# Protein content of purified human sperm cells [1-380 of 2280]

Ejaculated sperm from healthy men with normal semen parameters were purified on a Percoll density gradient, pooled, lysed and digested for shotgun proteomics without glycopeptide enrichment. Mature sperm are transcriptionally silent, highly compartmentalised cells made of a head, which carries the acrosome and a tightly packed nucleus, and a motile tail built around an axoneme and outer dense fibres.

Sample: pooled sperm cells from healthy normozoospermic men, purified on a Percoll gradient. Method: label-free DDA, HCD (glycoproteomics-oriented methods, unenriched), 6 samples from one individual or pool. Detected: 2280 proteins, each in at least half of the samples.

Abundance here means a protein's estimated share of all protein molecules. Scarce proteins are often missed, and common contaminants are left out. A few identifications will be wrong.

Gene name,Protein,Amount (%),Found in
AKAP4,A-kinase anchor protein 4,6.1,6/6
ODF1,Outer dense fiber protein 1,4.3,6/6
TUBB4B,Tubulin beta-4B chain,3.1,6/6
H2BC1,Histone H2B type 1-A,3.1,6/6
H4C1,Histone H4,2.7,6/6
H2AC20,Histone H2A type 2-C,2.4,6/6
TUBA3D/TUBA3C,Tubulin alpha-3D chain,2.3,6/6
GAPDHS,"Glyceraldehyde-3-phosphate dehydrogenase, testis-specific",2.1,6/6
GSTM3,Glutathione S-transferase Mu 3,1.6,6/6
AKAP3,A-kinase anchor protein 3,1.3,6/6
LDHC,L-lactate dehydrogenase C chain,1.2,6/6
GPX4,Glutathione peroxidase,1.1,6/6
TPI1,Triosephosphate isomerase,1.1,6/6
H3-3A,Histone H3.3,1.1,6/6
RPS27A,Ubiquitin-ribosomal protein eS31 fusion protein,1.1,6/6
ROPN1,Ropporin-1A,1,6/6
ODF2,Outer dense fiber protein 2,1,6/6
SPACA1,Sperm acrosome membrane-associated protein 1,1,6/6
HSPA2,Heat shock-related 70 kDa protein 2,1,6/6
ACRV1,Acrosomal protein SP-10,0.99,6/6
DYNLL1,"Dynein light chain 1, cytoplasmic",0.95,6/6
ZPBP,Zona pellucida-binding protein 1,0.94,6/6
ACR,Acrosin,0.81,6/6
CALM3/CALM2/CALM1,Calmodulin-3,0.81,6/6
SPACA3,Sperm acrosome membrane-associated protein 3,0.7,6/6
RAB2A,Ras-related protein Rab-2A,0.69,6/6
PKM,Pyruvate kinase,0.65,6/6
SPANXB1,Sperm protein associated with the nucleus on the X chromosome B1,0.65,6/6
HSP90AA1,Heat shock protein HSP 90-alpha,0.65,6/6
MENT,Protein MENT,0.61,6/6
ACRBP,Acrosin-binding protein,0.6,6/6
ALDOA,Fructose-bisphosphate aldolase A,0.59,6/6
PGK2,Phosphoglycerate kinase 2,0.59,6/6
MDH2,"Malate dehydrogenase, mitochondrial",0.57,6/6
SPACA5,Sperm acrosome-associated protein 5,0.55,6/6
SLC2A14,"Solute carrier family 2, facilitated glucose transporter member 14",0.52,6/6
SPACA4,Sperm acrosome membrane-associated protein 4,0.52,6/6
VDAC2,Non-selective voltage-gated ion channel VDAC2,0.51,6/6
DYNLL2,"Dynein light chain 2, cytoplasmic",0.49,6/6
ENO1,Alpha-enolase,0.47,6/6
LELP1,Late cornified envelope-like proline-rich protein 1,0.43,6/6
SPA17,Sperm surface protein Sp17,0.43,6/6
GAPDH,Glyceraldehyde-3-phosphate dehydrogenase,0.41,6/6
SPESP1,Sperm equatorial segment protein 1,0.41,6/6
PRM2,Protamine-2,0.39,6/6
ATP5F1A,"ATP synthase F(1) complex subunit alpha, mitochondrial",0.38,6/6
ASRGL1,Isoaspartyl peptidase/L-asparaginase,0.37,6/6
ATP5F1B,"ATP synthase F(1) complex subunit beta, mitochondrial",0.36,6/6
HK1,Hexokinase-1,0.35,6/6
LYZL2,Lysozyme-like protein 2,0.35,6/6
VDAC3,Non-selective voltage-gated ion channel VDAC3,0.35,6/6
FAM209B,Protein FAM209B,0.35,6/6
H2AB2,Histone H2A-Bbd type 2/3,0.35,6/6
NMES1,Normal mucosa of esophagus-specific gene 1 protein,0.34,6/6
HSPE1,"10 kDa heat shock protein, mitochondrial",0.33,6/6
COX7A2,"Cytochrome c oxidase subunit 7A2, mitochondrial",0.32,6/6
LYZL4,Lysozyme-like protein 4,0.31,6/6
BANF1,Barrier-to-autointegration factor,0.3,6/6
MISFA,Mitochondrial sheath formation-associated protein,0.28,6/6
MT-CO2,Cytochrome c oxidase subunit 2,0.27,6/6
YWHAZ,14-3-3 protein zeta/delta,0.27,6/6
CYCS,Cytochrome c,0.27,6/6
SPACDR,Sperm acrosome developmental regulator,0.27,6/6
SSBP1,"Single-stranded DNA-binding protein, mitochondrial",0.26,6/6
CABYR,Calcium-binding tyrosine phosphorylation-regulated protein,0.25,6/6
HSPA5,Endoplasmic reticulum chaperone BiP,0.25,6/6
IZUMO4,Izumo sperm-egg fusion protein 4,0.25,6/6
DECR1,"2,4-dienoyl-CoA reductase [(3E)-enoyl-CoA-producing], mitochondrial",0.25,6/6
LRRC37B,Leucine-rich repeat-containing protein 37B,0.23,6/6
ACAT1,"Acetyl-CoA acetyltransferase, mitochondrial",0.23,6/6
CRISP1,Cysteine-rich secretory protein 1,0.23,6/6
SOD1,Superoxide dismutase [Cu-Zn],0.22,6/6
SPMIP6,Sperm microtubule inner protein 6,0.22,6/6
GLUL,Glutamine synthetase,0.22,6/6
ROPN1B,Ropporin-1B,0.22,6/6
CLU,Clusterin,0.22,6/6
APCS,Serum amyloid P-component,0.21,6/6
ETNK2,Ethanolamine kinase 2,0.21,6/6
LDHA,L-lactate dehydrogenase A chain,0.2,6/6
HSP90B1,Endoplasmin,0.2,6/6
PARK7,Parkinson disease protein 7,0.2,6/6
TCP11,T-complex protein 11 homolog,0.2,6/6
GPI,Glucose-6-phosphate isomerase,0.19,6/6
PSMA5,Proteasome subunit alpha type-5,0.19,6/6
GGH,Gamma-glutamyl hydrolase,0.19,6/6
HSPA1L,Heat shock 70 kDa protein 1-like,0.19,6/6
PGAM2,Phosphoglycerate mutase 2,0.19,6/6
RUVBL2,RuvB-like 2,0.19,6/6
GARIN3,Golgi-associated RAB2 interactor protein 3,0.19,6/6
SLC25A31,ADP/ATP translocase 4,0.19,6/6
IMPA1,Inositol monophosphatase 1,0.18,6/6
EEF1A1,Elongation factor 1-alpha,0.18,6/6
SCCPDH,Saccharopine dehydrogenase-like oxidoreductase,0.18,6/6
SPACA9,Sperm acrosome-associated protein 9,0.18,6/6
PPP1CC,Serine/threonine-protein phosphatase PP1-gamma catalytic subunit,0.18,6/6
COX6C,Cytochrome c oxidase subunit 6C,0.17,6/6
LDHAL6B,L-lactate dehydrogenase A-like 6B,0.17,6/6
PRKAR2A,cAMP-dependent protein kinase type II-alpha regulatory subunit,0.17,6/6
COX5B,"Cytochrome c oxidase subunit 5B, mitochondrial",0.17,6/6
PDHB,"Pyruvate dehydrogenase E1 component subunit beta, mitochondrial",0.17,6/6
CYB5R2,NADH-cytochrome b5 reductase 2,0.17,6/6
COX4I1,"Cytochrome c oxidase subunit 4 isoform 1, mitochondrial",0.16,6/6
H1-7,Testis-specific H1 histone,0.16,6/6
ACTRT2,Actin-related protein T2,0.16,6/6
TPPP2,Tubulin polymerization-promoting protein family member 2,0.16,6/6
LRRC37A2,Leucine rich repeat containing 37 member A2,0.16,6/6
TMCO2,Transmembrane and coiled-coil domain-containing protein 2,0.15,6/6
PFKP,"ATP-dependent 6-phosphofructokinase, platelet type",0.15,6/6
TEKT3,Tektin-3,0.15,6/6
VCP,Transitional endoplasmic reticulum ATPase,0.15,6/6
PDIA3,Protein disulfide-isomerase A3,0.15,6/6
DPCD,Protein DPCD,0.15,6/6
PSMA4,Proteasome subunit alpha type-4,0.15,6/6
HADHA,"Trifunctional enzyme subunit alpha, mitochondrial",0.15,6/6
FUNDC2,FUN14 domain-containing protein 2,0.15,6/6
CIMAP1A,Ciliary microtubule associated protein 1A,0.15,6/6
PRDX5,"Peroxiredoxin-5, mitochondrial",0.14,6/6
RUVBL1,RuvB-like 1,0.14,6/6
COX7C,"Cytochrome c oxidase subunit 7C, mitochondrial",0.14,6/6
CS,"Citrate synthase, mitochondrial",0.14,6/6
PRDX6,Peroxiredoxin-6,0.14,6/6
CRISP2,Cysteine-rich secretory protein 2,0.13,6/6
HSPD1,"60 kDa heat shock protein, mitochondrial",0.13,6/6
SPACA7,Sperm acrosome-associated protein 7,0.13,6/6
PSMA3,Proteasome subunit alpha type-3,0.13,6/6
EEF1G,Elongation factor 1-gamma,0.13,6/6
SPINK2,Serine peptidase inhibitor Kazal type 2,0.12,6/6
FABP5,Fatty acid-binding protein 5,0.12,6/6
FH,"Fumarate hydratase, mitochondrial",0.12,6/6
DPY19L2,Probable C-mannosyltransferase DPY19L2,0.12,6/6
PSMA6,Proteasome subunit alpha type-6,0.12,6/6
COX5A,"Cytochrome c oxidase subunit 5A, mitochondrial",0.12,6/6
ARF1,ADP-ribosylation factor 1,0.12,6/6
CA2,Carbonic anhydrase 2,0.12,6/6
HPRT1,Hypoxanthine-guanine phosphoribosyltransferase,0.12,6/6
BANF2,Barrier-to-autointegration factor-like protein,0.12,6/6
PSMB2,Proteasome subunit beta type-2,0.12,6/6
MTCH2,Mitochondrial carrier homolog 2,0.11,6/6
DYNLRB2,Dynein light chain roadblock-type 2,0.11,6/6
ACSL1,Long-chain-fatty-acid--CoA ligase 1,0.11,6/6
EQTN,Equatorin,0.11,6/6
ACOT13,Acyl-coenzyme A thioesterase 13,0.11,6/6
HADHB,"Trifunctional enzyme subunit beta, mitochondrial",0.11,6/6
PSMA1,Proteasome subunit alpha type-1,0.11,6/6
ST13,Hsc70-interacting protein,0.11,6/6
ATP5PD,"ATP synthase peripheral stalk subunit d, mitochondrial",0.11,6/6
XRRA1,X-ray radiation resistance associated 1,0.11,4/6
ACO2,"Aconitate hydratase, mitochondrial",0.11,6/6
LAP3,Cytosol aminopeptidase,0.11,6/6
CCT3,T-complex protein 1 subunit gamma,0.11,6/6
MPC2,Mitochondrial pyruvate carrier,0.11,6/6
VAMP3,Vesicle-associated membrane protein 3,0.11,6/6
ACTB,"Actin, cytoplasmic 1",0.11,6/6
PRKAR1A,cAMP-dependent protein kinase type I-alpha regulatory subunit,0.11,6/6
SYPL1,Synaptophysin-like protein 1,0.11,6/6
GK2,Glycerol kinase 2,0.1,6/6
CIMIP2A,Ciliary microtubule inner protein 2A,0.1,6/6
SPATA18,Mitochondria-eating protein,0.1,6/6
SPANXA1,Sperm protein associated with the nucleus on the X chromosome A,0.1,6/6
IQCN,IQ domain-containing protein N,0.099,6/6
HDDC2,5'-deoxynucleotidase HDDC2,0.099,6/6
VDAC1,Non-selective voltage-gated ion channel VDAC1,0.099,6/6
GOT1,"Aspartate aminotransferase, cytoplasmic",0.097,6/6
PSMB6,Proteasome subunit beta type-6,0.097,6/6
CCT8,T-complex protein 1 subunit theta,0.096,6/6
PSMA7,Proteasome subunit alpha type-7,0.095,6/6
CCT2,T-complex protein 1 subunit beta,0.095,6/6
TEKT4,Tektin-4,0.093,6/6
SPATA19,"Spermatogenesis-associated protein 19, mitochondrial",0.093,6/6
MIF,Macrophage migration inhibitory factor,0.09,6/6
SLC25A3,Solute carrier family 25 member 3,0.09,6/6
AK1,Adenylate kinase isoenzyme 1,0.09,6/6
MANF,Mesencephalic astrocyte-derived neurotrophic factor,0.089,6/6
TEKT2,Tektin-2,0.089,6/6
TSGA10,Testis-specific gene 10 protein,0.087,6/6
PSMB3,Proteasome subunit beta type-3,0.086,6/6
CCIN,Calicin,0.086,6/6
TMEM190,Transmembrane protein 190,0.086,6/6
DNALI1,Axonemal dynein light intermediate polypeptide 1,0.086,6/6
NUTF2,Nuclear transport factor 2,0.086,6/6
PSMB1,Proteasome subunit beta type-1,0.085,6/6
FNDC8,Fibronectin type III domain-containing protein 8,0.085,6/6
PPP1R7,Protein phosphatase 1 regulatory subunit 7,0.085,6/6
TCP1,T-complex protein 1 subunit alpha,0.085,6/6
HSP90AB1,Heat shock protein HSP 90-beta,0.085,6/6
CD59,CD59 glycoprotein,0.084,6/6
CYLC2,Cylicin-2,0.084,6/6
PACRG,Parkin coregulated gene protein,0.084,6/6
CCT5,T-complex protein 1 subunit epsilon,0.083,6/6
PDHA2,"Pyruvate dehydrogenase E1 component subunit alpha, testis-specific form, mitochondrial",0.083,6/6
DEFA1,Neutrophil defensin 1,0.083,6/6
LYZL1,Lysozyme-like protein 1,0.082,6/6
REEP6,Receptor expression-enhancing protein 6,0.08,6/6
ATP5ME,"ATP synthase F(0) complex subunit e, mitochondrial",0.08,6/6
ATP5PO,"ATP synthase peripheral stalk subunit OSCP, mitochondrial",0.08,6/6
DLAT,Acetyltransferase component of pyruvate dehydrogenase complex,0.079,6/6
TMEM89,Transmembrane protein 89,0.078,6/6
PATE1,Prostate and testis expressed protein 1,0.077,6/6
RSPH9,Radial spoke head protein 9 homolog,0.077,6/6
PRKACA,cAMP-dependent protein kinase catalytic subunit alpha,0.077,6/6
CCT7,T-complex protein 1 subunit eta,0.076,6/6
CSNK2B,Casein kinase II subunit beta,0.075,6/6
CAPZB,F-actin-capping protein subunit beta,0.075,6/6
A0A3B3ITX4,Uncharacterized protein,0.074,6/6
IL4I1,L-amino-acid oxidase,0.074,6/6
SEMG1,Semenogelin-1,0.073,6/6
PRDX4,Peroxiredoxin-4,0.073,6/6
ACADM,"Medium-chain specific acyl-CoA dehydrogenase, mitochondrial",0.073,6/6
PFN3,Profilin-3,0.073,6/6
PSMB4,Proteasome subunit beta type-4,0.072,6/6
ELOC,Elongin-C,0.072,6/6
LYZL6,Lysozyme-like protein 6,0.072,6/6
PSMA8,"Proteasome (Prosome, macropain) subunit, alpha type, 8, isoform CRA_b",0.071,6/6
MDK,Midkine,0.071,6/6
CPVL,Probable serine carboxypeptidase CPVL,0.07,6/6
HIBADH,"3-hydroxyisobutyrate dehydrogenase, mitochondrial",0.069,6/6
MICOS10,MICOS complex subunit MIC10,0.068,6/6
SYNJ2BP,Synaptojanin-2-binding protein,0.068,6/6
UQCRB,Cytochrome b-c1 complex subunit 7,0.067,6/6
SLC2A5,"Solute carrier family 2, facilitated glucose transporter member 5",0.067,6/6
PRSS37,Probable inactive serine protease 37,0.067,6/6
RAB11B,Ras-related protein Rab-11B,0.066,6/6
CAND1,Cullin-associated NEDD8-dissociated protein 1,0.066,6/6
ETFB,Electron transfer flavoprotein subunit beta,0.065,6/6
DNAJB8,DnaJ homolog subfamily B member 8,0.064,6/6
AQP5,Aquaporin-5,0.064,6/6
RPLP2,Large ribosomal subunit protein P2,0.063,6/6
PSMB7,Proteasome subunit beta type-7,0.063,6/6
DDT,D-dopachrome decarboxylase,0.063,6/6
SDHB,"Succinate dehydrogenase [ubiquinone] iron-sulfur subunit, mitochondrial",0.063,6/6
ACTRT3,Actin-related protein T3,0.063,6/6
C1QBP,"Complement component 1 Q subcomponent-binding protein, mitochondrial",0.063,6/6
FHL1,Four and a half LIM domains protein 1,0.063,6/6
WFDC8,WAP four-disulfide core domain protein 8,0.062,6/6
HSPA1B,Heat shock protein family A (Hsp70) member 1B,0.062,6/6
ACADS,"Short-chain specific acyl-CoA dehydrogenase, mitochondrial",0.062,6/6
RNASE13,Probable inactive ribonuclease-like protein 13,0.061,6/6
CSNK2A1,Casein kinase II subunit alpha,0.061,6/6
PEBP4,Phosphatidylethanolamine-binding protein 4,0.06,6/6
VAPA,Vesicle-associated membrane protein-associated protein A,0.059,6/6
SPATA32,Spermatogenesis-associated protein 32,0.059,6/6
CUTC,Copper homeostasis protein cutC homolog,0.059,6/6
SPATA31F3,Protein SPATA31F3,0.058,6/6
VTI1A,Vesicle transport through interaction with t-SNAREs homolog 1A,0.058,6/6
ARSA,Arylsulfatase A,0.058,6/6
SDHA,"Succinate dehydrogenase [ubiquinone] flavoprotein subunit, mitochondrial",0.057,6/6
TEX101,Testis-expressed protein 101,0.057,6/6
TEKT5,Tektin-5,0.057,6/6
ECHS1,"Enoyl-CoA hydratase, mitochondrial",0.057,6/6
ATP5F1C,"ATP synthase F(1) complex subunit gamma, mitochondrial",0.056,6/6
IZUMO2,Izumo sperm-egg fusion protein 2,0.056,6/6
DLD,"Dihydrolipoyl dehydrogenase, mitochondrial",0.055,6/6
CFAP20,Cilia- and flagella-associated protein 20,0.055,6/6
IZUMO3,Izumo sperm-egg fusion protein 3,0.054,6/6
GOT2,"Aspartate aminotransferase, mitochondrial",0.054,6/6
ATP5PF,"ATP synthase peripheral stalk subunit F6, mitochondrial",0.054,6/6
ROPN1L,Ropporin-1-like protein,0.054,6/6
GARIN4,Golgi-associated RAB2 interactor protein 4,0.054,6/6
A0A087WV05,c-Myc-binding protein,0.054,6/6
ECH1,"Delta(3,5)-Delta(2,4)-dienoyl-CoA isomerase, mitochondrial",0.054,6/6
ABHD10,"Palmitoyl-protein thioesterase ABHD10, mitochondrial",0.054,6/6
RCC1,Regulator of chromosome condensation,0.053,6/6
SEMG2,Semenogelin-2,0.053,6/6
DBI,Acyl-CoA-binding protein,0.052,6/6
CCT4,T-complex protein 1 subunit delta,0.052,6/6
CCT6B,T-complex protein 1 subunit zeta-2,0.052,6/6
PGD,"6-phosphogluconate dehydrogenase, decarboxylating",0.052,6/6
RAN,GTP-binding nuclear protein Ran,0.052,6/6
UQCRC2,"Cytochrome b-c1 complex subunit 2, mitochondrial",0.052,6/6
FAM209A,Protein FAM209A,0.052,6/6
GSTO2,Glutathione S-transferase omega-2,0.052,6/6
FMR1NB,FMR1 neighbor protein,0.051,6/6
RAD23B,UV excision repair protein RAD23 homolog B,0.051,6/6
EEF2,Elongation factor 2,0.051,6/6
TSN,Translin,0.051,6/6
SOD2,"Superoxide dismutase [Mn], mitochondrial",0.051,6/6
SUCLA2,"Succinate--CoA ligase [ADP-forming] subunit beta, mitochondrial",0.05,6/6
CCDC200,Coiled-coil domain-containing protein 200,0.05,6/6
ATP1B3,Sodium/potassium-transporting ATPase subunit beta-3,0.05,6/6
ISOC2,Isochorismatase domain-containing protein 2,0.049,6/6
ATP5MF,"ATP synthase F(0) complex subunit f, mitochondrial",0.049,6/6
SAXO1,Stabilizer of axonemal microtubules 1,0.049,6/6
PCMT1,Protein-L-isoaspartate(D-aspartate) O-methyltransferase,0.049,6/6
ALDH9A1,4-trimethylaminobutyraldehyde dehydrogenase,0.048,6/6
S100A8,Protein S100-A8,0.048,6/6
ECI1,"Enoyl-CoA delta isomerase 1, mitochondrial",0.048,6/6
UQCRC1,"Cytochrome b-c1 complex subunit 1, mitochondrial",0.048,6/6
OXCT1,"Succinyl-CoA:3-ketoacid coenzyme A transferase 1, mitochondrial",0.048,6/6
ACTL7A,Actin-like protein 7A,0.048,6/6
TFAM,"Transcription factor A, mitochondrial",0.048,6/6
DNAJB13,DnaJ homolog subfamily B member 13,0.047,6/6
SSNA1,Microtubule nucleation factor SSNA1,0.047,6/6
HSPA4L,Heat shock 70 kDa protein 4L,0.047,6/6
PATE2,Prostate and testis expressed protein 2,0.047,6/6
PSMB5,Proteasome subunit beta type-5,0.047,6/6
ETFA,"Electron transfer flavoprotein subunit alpha, mitochondrial",0.046,6/6
H2AZ2,Histone H2A.V,0.046,6/6
PSMA2,Proteasome subunit alpha type-2,0.046,6/6
IPO4,Importin-4,0.046,6/6
SPRYD7,SPRY domain-containing protein 7,0.045,6/6
DKKL1,Dickkopf-like protein 1,0.045,6/6
PSMC3,26S proteasome regulatory subunit 6A,0.045,6/6
PDIA6,Protein disulfide-isomerase A6,0.045,6/6
S100A9,Protein S100-A9,0.045,6/6
H2BC18,Histone H2B type 2-F,0.045,6/6
EFHC1,EF-hand domain-containing protein 1,0.045,6/6
HMGB4,High mobility group protein B4,0.045,6/6
COX6B1,Cytochrome c oxidase subunit 6B1,0.044,6/6
SPEM1,Spermatid maturation protein 1,0.044,6/6
ELOB,Elongin-B,0.044,6/6
PRKCSH,Glucosidase 2 subunit beta,0.044,6/6
CAMP,Cathelicidin antimicrobial peptide,0.043,6/6
TEKT1,Tektin-1,0.043,6/6
TUBA1B,Tubulin alpha-1B chain,0.043,6/6
DEFB105A,Beta-defensin 105,0.043,6/6
RAB2B,Ras-related protein Rab-2B,0.043,6/6
CA4,Carbonic anhydrase 4,0.043,6/6
FSCN3,Fascin-3,0.043,6/6
GCSH,Glycine cleavage system protein H,0.043,6/6
A0A0B4J2D5,,0.043,6/6
NDUFA4,Cytochrome c oxidase subunit NDUFA4,0.043,6/6
DEFB126,Beta-defensin 126,0.043,6/6
GLB1L,Beta-galactosidase-1-like protein,0.043,6/6
SPEM3,Uncharacterized protein SPEM3,0.042,6/6
PHB1,Prohibitin 1,0.041,6/6
MDH1,Malate dehydrogenase,0.041,6/6
TALDO1,Transaldolase,0.041,6/6
ARMC12,Armadillo repeat-containing protein 12,0.041,6/6
ZPBP2,Zona pellucida-binding protein 2,0.041,6/6
CALR,Calreticulin,0.04,6/6
CTSF,Cathepsin F,0.04,6/6
PAICS,Bifunctional phosphoribosylaminoimidazole carboxylase/phosphoribosylaminoimidazole succinocarboxamide synthetase,0.039,6/6
UCHL3,Ubiquitin carboxyl-terminal hydrolase isozyme L3,0.039,6/6
CZIB,CXXC motif containing zinc binding protein,0.039,6/6
MT-ATP6,ATP synthase F(0) complex subunit a,0.039,6/6
SPATC1,Speriolin,0.039,6/6
RAB14,Ras-related protein Rab-14,0.039,6/6
IDH3A,"Isocitrate dehydrogenase [NAD] subunit alpha, mitochondrial",0.038,6/6
GK,Glycerol kinase,0.038,6/6
ATP1A4,Sodium/potassium-transporting ATPase subunit alpha-4,0.038,6/6
NPC2,NPC intracellular cholesterol transporter 2,0.038,6/6
DYNLT1,Dynein light chain Tctex-type 1,0.038,6/6
GDI2,Rab GDP dissociation inhibitor beta,0.038,6/6
UQCRFS1/UQCRFS1P1,"Cytochrome b-c1 complex subunit Rieske, mitochondrial",0.038,6/6
ECI2,Enoyl-CoA delta isomerase 2,0.038,6/6
NME5,Nucleoside diphosphate kinase homolog 5,0.038,6/6
MKKS,Alternative protein MKKS,0.038,6/6
MSMB,Beta-microseminoprotein,0.037,6/6
SLPI,Antileukoproteinase,0.037,6/6
HSPA8,Heat shock cognate 71 kDa protein,0.037,6/6
PSMC2,26S proteasome regulatory subunit 7,0.037,6/6
TKFC,Triokinase/FMN cyclase,0.037,6/6
HSD17B10,3-hydroxyacyl-CoA dehydrogenase type-2,0.037,6/6
FGL1,Fibrinogen-like protein 1,0.037,6/6
SLC25A5,ADP/ATP translocase 2,0.037,6/6
PSMC5,26S proteasome regulatory subunit 8,0.037,6/6
SPINT3,Kunitz-type protease inhibitor 3,0.037,6/6
NUP62,Nuclear pore glycoprotein p62,0.036,6/6
ENKUR,"Chromosome 10 open reading frame 63, isoform CRA_b",0.036,6/6
DNAJB1,DnaJ homolog subfamily B member 1,0.036,6/6
PCYT2,Ethanolamine-phosphate cytidylyltransferase,0.036,6/6
ARHGDIA,Rho GDP-dissociation inhibitor 1,0.036,6/6
SPAG6,Sperm-associated antigen 6,0.036,6/6
BAG5,BAG family molecular chaperone regulator 5,0.036,6/6
HYOU1,Hypoxia up-regulated protein 1,0.036,6/6
PRSS54,Inactive serine protease 54,0.035,6/6
EFHC2,EF-hand domain-containing family member C2,0.035,6/6
ACE,Angiotensin-converting enzyme,0.035,6/6
ELSPBP1,Epididymal sperm-binding protein 1,0.035,6/6
NPEPPS,Aminopeptidase,0.035,6/6
PLIN3,Perilipin-3,0.035,6/6
RPLP0,Large ribosomal subunit protein uL10,0.035,6/6
PRDX1,Peroxiredoxin-1,0.035,6/6
CAPZA3,F-actin-capping protein subunit alpha-3,0.034,6/6
RSPH6A,Radial spoke head protein 6 homolog A,0.034,6/6
SPCS3,Signal peptidase complex subunit 3,0.034,6/6
NT5C1B,Cytosolic 5'-nucleotidase 1B,0.034,6/6
CD46,Membrane cofactor protein,0.034,6/6
LDHB,L-lactate dehydrogenase,0.033,6/6
WFDC9,Protein WFDC9,0.033,6/6

The flagellar structural proteins AKAP4 and ODF1 rank highest, followed by tubulins and core histones, as expected for a cell dominated by its tail and compact nucleus. Testis-specific glycolytic isoforms (GAPDHS, LDHC) sit near the top and reflect the tail's reliance on glycolysis, while acrosomal proteins such as ACRV1, ZPBP, acrosin and the SPACA family mark the head. Protamine-2 is detected, though protamines are small, highly basic and poorly captured by tryptic digestion.